Proteome of fully hydrated thalli of the red alga Neoporphyra haitanensis (rows 1–244 of 732)

Neoporphyra haitanensis is a farmed intertidal red seaweed (Bangiales) whose leafy thalli dry out in air at low tide and rehydrate when the tide returns. These thalli were collected from a coastal farm in Zhejiang, China, and sampled while still fully hydrated, as the reference state before a simulated drying and rewetting cycle. Proteins were identified mostly by matching against sequences from the closely related Pyropia yezoensis.

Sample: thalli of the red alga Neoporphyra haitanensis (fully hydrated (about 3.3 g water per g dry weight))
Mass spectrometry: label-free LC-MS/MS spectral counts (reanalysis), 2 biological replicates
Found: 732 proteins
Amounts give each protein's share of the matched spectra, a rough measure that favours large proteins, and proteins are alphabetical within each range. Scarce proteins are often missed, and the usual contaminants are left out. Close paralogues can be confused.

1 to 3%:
apcE (Phycobiliprotein ApcE); atpB (ATP synthase subunit beta, chloroplastic); cpcB (C-phycocyanin beta chain); cpeB (R-phycoerythrin beta chain); rbcL (Ribulose bisphosphate carboxylase large chain).

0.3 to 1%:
A0A075WWF4 (carbonic anhydrase); A0A0A1ED22 (fructose-bisphosphatase); A0A0A7U1B7 (PrxR); A0A344TAZ9 (glycine hydroxymethyltransferase); apcA (Allophycocyanin alpha chain); apcB (Allophycocyanin beta chain); apcD (Allophycocyanin gamma subunit); atpA (ATP synthase subunit alpha, chloroplastic); B0M0U3 (Phosphoglycerate kinase); clpC (ATP-dependent Clp protease ATP-binding subunit ClpA homolog); cpcA (C-phycocyanin alpha chain); cpcG (Phycobilisome rod-core linker polypeptide); cpeA (R-phycoerythrin alpha chain); dnaK (Chaperone protein dnaK); ftsH (ATP-dependent zinc metalloprotease FtsH); GAPA (Glyceraldehyde-3-phosphate dehydrogenase); gltB (Ferredoxin-dependent glutamate synthase); groEL (Chaperonin GroEL, chloroplastic); HSP70 (Heat shock protein 70); HSP70-2 (Heat shock protein 70-2); HSP70-5 (Heat shock protein 70-5); I4F81_000496 (Uncharacterized protein); I4F81_000676 (Uncharacterized protein).
I4F81_001363 (Uncharacterized protein); I4F81_001982 (Uncharacterized protein); I4F81_002477 (Uncharacterized protein); I4F81_003334 (Uncharacterized protein); I4F81_003402 (Uncharacterized protein); I4F81_003968 (Uncharacterized protein); I4F81_004202 (Uncharacterized protein); I4F81_004371 (Uncharacterized protein); I4F81_005438 (Uncharacterized protein); I4F81_005478 (Uncharacterized protein); I4F81_005541 (Uncharacterized protein); I4F81_006331 (Uncharacterized protein); I4F81_006421 (Uncharacterized protein); I4F81_006437 (Uncharacterized protein); I4F81_006538 (Uncharacterized protein); I4F81_006750 (Uncharacterized protein); I4F81_007518 (Uncharacterized protein); I4F81_008167 (Uncharacterized protein); I4F81_010536 (Uncharacterized protein); I4F81_010842 (Uncharacterized protein); I4F81_010933 (Uncharacterized protein); I4F81_011448 (Uncharacterized protein); I4F81_011762 (Uncharacterized protein).
I4F81_012465 (Uncharacterized protein); lox (Lipoxygenase); ORF199 (Putative peroxiredoxin ycf42); petA (Cytochrome f); psaD (Photosystem I reaction center subunit II); psbB (Photosystem II CP47 reaction center protein); psbC (Photosystem II CP43 reaction center protein); psbV (Photosystem II extrinsic protein V); Q8LPC4 (Elongation factor 1-alpha); rbcS (Ribulose bisphosphate carboxylase small subunit); SBP (Sedoheptulose-1,7-bisphosphatase, chloroplastic); tufA (Elongation factor Tu, chloroplastic); W0IAD1 (Heat shock protein 90-2).

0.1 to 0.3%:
A0A075WUA8 (Carbonic anhydrase); A0A0A7TUT8 (MDAR); A0A515J4I8 (Choline dehydrogenase); acpP (Acyl carrier protein); apcF (Allophycocyanin beta 18 subunit); APX (Cytosolic ascorbate peroxidase); atpD (ATP synthase subunit delta, chloroplastic); atpF (ATP synthase subunit b, chloroplastic); atpG (ATP synthase subunit b', chloroplastic); CaM (Calmodulin); cfxQ (Protein CfxQ homolog); gdh (Glutamate dehydrogenase); GGR (Geranylgeranyl diphosphate reductase, chloroplastic); glugp (UTP--glucose-1-phosphate uridylyltransferase); GR (Glutathione reductase); H9U2Q2 (Peptidyl-prolyl cis-trans isomerase); HDS (4-hydroxy-3-methylbut-2-en-1-yl diphosphate synthase); HSP22 (Heat shock protein 22); HSP70-4 (Heat shock protein 70-4); I4F81_000051 (Uncharacterized protein); I4F81_000129 (Uncharacterized protein); I4F81_000164 (Uncharacterized protein); I4F81_000227 (Uncharacterized protein); I4F81_000287 (Uncharacterized protein); I4F81_000294 (Uncharacterized protein); I4F81_000395 (Uncharacterized protein).
I4F81_000433 (Uncharacterized protein); I4F81_000537 (Uncharacterized protein); I4F81_000591 (Uncharacterized protein); I4F81_000679 (Uncharacterized protein); I4F81_000713 (Uncharacterized protein); I4F81_001003 (Uncharacterized protein); I4F81_001190 (Uncharacterized protein); I4F81_001326 (Uncharacterized protein); I4F81_001417 (Uncharacterized protein); I4F81_001442 (Uncharacterized protein); I4F81_001470 (Uncharacterized protein); I4F81_001501 (Uncharacterized protein); I4F81_001533 (Uncharacterized protein); I4F81_001636 (Uncharacterized protein); I4F81_001911 (Uncharacterized protein); I4F81_001976 (Uncharacterized protein); I4F81_001984 (Uncharacterized protein); I4F81_001999 (Uncharacterized protein); I4F81_002140 (Uncharacterized protein); I4F81_002158 (Uncharacterized protein); I4F81_002242 (Uncharacterized protein); I4F81_002425 (Uncharacterized protein); I4F81_002438 (Uncharacterized protein); I4F81_002463 (Uncharacterized protein); I4F81_002466 (Uncharacterized protein); I4F81_002868 (Uncharacterized protein).
I4F81_002885 (Uncharacterized protein); I4F81_002914 (Uncharacterized protein); I4F81_002967 (Uncharacterized protein); I4F81_002980 (Uncharacterized protein); I4F81_003209 (Uncharacterized protein); I4F81_003210 (Uncharacterized protein); I4F81_003258 (Uncharacterized protein); I4F81_003302 (Uncharacterized protein); I4F81_003352 (Uncharacterized protein); I4F81_003392 (Uncharacterized protein); I4F81_003420 (Uncharacterized protein); I4F81_003466 (Uncharacterized protein); I4F81_003490 (Uncharacterized protein); I4F81_003583 (Uncharacterized protein); I4F81_004050 (Uncharacterized protein); I4F81_004135 (Uncharacterized protein); I4F81_004157 (Uncharacterized protein); I4F81_004211 (Uncharacterized protein); I4F81_004242 (Uncharacterized protein); I4F81_004293 (Uncharacterized protein); I4F81_004305 (Uncharacterized protein); I4F81_004361 (Uncharacterized protein); I4F81_004438 (Uncharacterized protein); I4F81_004510 (Uncharacterized protein); I4F81_004576 (Uncharacterized protein); I4F81_004652 (Uncharacterized protein).
I4F81_004837 (Uncharacterized protein); I4F81_004902 (Uncharacterized protein); I4F81_004963 (Uncharacterized protein); I4F81_004999 (Uncharacterized protein); I4F81_005154 (Uncharacterized protein); I4F81_005232 (Uncharacterized protein); I4F81_005325 (Uncharacterized protein); I4F81_005496 (Uncharacterized protein); I4F81_005648 (Uncharacterized protein); I4F81_005687 (Uncharacterized protein); I4F81_005935 (Uncharacterized protein); I4F81_005985 (Uncharacterized protein); I4F81_006086 (Uncharacterized protein); I4F81_006100 (Uncharacterized protein); I4F81_006312 (Uncharacterized protein); I4F81_006798 (Uncharacterized protein); I4F81_006830 (Uncharacterized protein); I4F81_006862 (Uncharacterized protein); I4F81_006901 (Uncharacterized protein); I4F81_007000 (Uncharacterized protein); I4F81_007035 (Uncharacterized protein); I4F81_007219 (Uncharacterized protein); I4F81_007265 (Uncharacterized protein); I4F81_007602 (Uncharacterized protein); I4F81_007664 (Uncharacterized protein); I4F81_007821 (Uncharacterized protein).
I4F81_008087 (Uncharacterized protein); I4F81_008190 (Uncharacterized protein); I4F81_008238 (Uncharacterized protein); I4F81_008442 (Uncharacterized protein); I4F81_008456 (Uncharacterized protein); I4F81_008550 (Uncharacterized protein); I4F81_008778 (Uncharacterized protein); I4F81_008824 (Uncharacterized protein); I4F81_008859 (Uncharacterized protein); I4F81_008884 (Uncharacterized protein); I4F81_009075 (Uncharacterized protein); I4F81_009152 (Uncharacterized protein); I4F81_009572 (Uncharacterized protein); I4F81_009612 (Uncharacterized protein); I4F81_009630 (Uncharacterized protein); I4F81_009634 (Uncharacterized protein); I4F81_009660 (Uncharacterized protein); I4F81_009731 (Uncharacterized protein); I4F81_009977 (Uncharacterized protein); I4F81_010057 (Uncharacterized protein); I4F81_010066 (Uncharacterized protein); I4F81_010170 (Uncharacterized protein); I4F81_010213 (Uncharacterized protein); I4F81_010315 (Uncharacterized protein); I4F81_010392 (Uncharacterized protein); I4F81_010504 (Uncharacterized protein).
I4F81_010823 (Uncharacterized protein); I4F81_010888 (Uncharacterized protein); I4F81_010944 (Uncharacterized protein); I4F81_011248 (Uncharacterized protein); I4F81_011293 (Uncharacterized protein); I4F81_011311 (Uncharacterized protein); I4F81_011579 (Uncharacterized protein); I4F81_011650 (Uncharacterized protein); I4F81_011696 (Uncharacterized protein); I4F81_011872 (Uncharacterized protein); I4F81_011886 (Uncharacterized protein); I4F81_012097 (Uncharacterized protein); I4F81_012240 (Uncharacterized protein); I4F81_012451 (Uncharacterized protein); I4F81_012472 (Uncharacterized protein); I4F81_012578 (Uncharacterized protein); I4F81_012605 (Uncharacterized protein); I4F81_012622 (Uncharacterized protein); I4F81_012741 (Uncharacterized protein); I4F81_012889 (Uncharacterized protein); J9WJR6 (Superoxide dismutase); K7WKJ3 (Triosephosphate isomerase); K7WMY0 (fructose-bisphosphatase); petJ (Cytochrome c6); psaA (Photosystem I P700 chlorophyll a apoprotein A1); psaB (Photosystem I P700 chlorophyll a apoprotein A2).
psaL (Photosystem I reaction center subunit XI); psb28 (Photosystem II reaction center Psb28 protein); psbA (Photosystem II protein D1); psbD (Photosystem II D2 protein); psbE (Cytochrome b559 subunit alpha); psbU (Photosystem II extrinsic protein U, chloroplastic); rpl11 (Large ribosomal subunit protein uL11c); rpl12 (Large ribosomal subunit protein bL12c); rpl14 (Large ribosomal subunit protein uL14c); rpl2 (Large ribosomal subunit protein uL2c); rpl24 (Large ribosomal subunit protein uL24c); rpl3 (Large ribosomal subunit protein uL3c); rpl5 (Large ribosomal subunit protein uL5c); rpl6 (Large ribosomal subunit protein uL6c); rpl9 (Large ribosomal subunit protein bL9c); rps2 (Small ribosomal subunit protein uS2c); rps3 (Small ribosomal subunit protein uS3c); rps7 (Small ribosomal subunit protein uS7c); T1UMM2 (Glycerol-3-phosphate dehydrogenase); trxA (Thioredoxin); tsf (Multifunctional fusion protein); TUBB1 (Tubulin beta chain); ycf39 (Ycf39); ycf65 (Small ribosomal subunit protein cS23).

The most abundant proteins are the photosynthetic machinery typical of red algae: Rubisco, the phycobilisome pigment proteins (phycocyanin, phycoerythrin and allophycocyanin) with their linker polypeptides, and the chloroplast ATP synthase. Lipoxygenase ranks unusually high, in line with the diverse oxylipin chemistry of red algae. Because identifications rely mostly on a related species' genome, many entries carry only an 'uncharacterized protein' annotation. Values are each protein's share of the total spectra, not absolute amounts.